# DYNLRB2 Dynein light chain roadblock, Sus scrofa

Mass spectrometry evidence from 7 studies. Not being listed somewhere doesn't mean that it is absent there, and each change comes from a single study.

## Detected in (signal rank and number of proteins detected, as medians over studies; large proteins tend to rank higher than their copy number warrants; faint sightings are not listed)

sperm [rank 150 of 1700 (1 study)]
sperm [rank 280 of 1500 (2 studies, 130 to 440)]
longissimus dorsi muscle [rank 1100 of 5100 (1 study)]
pancreas [rank 2000 of 6900 (1 study)]
caudate nucleus [rank 1900 of 5100 (1 study)]
cerebral cortex [rank 2000 of 4600 (1 study)]
lung [rank 4200 of 6100 (1 study)]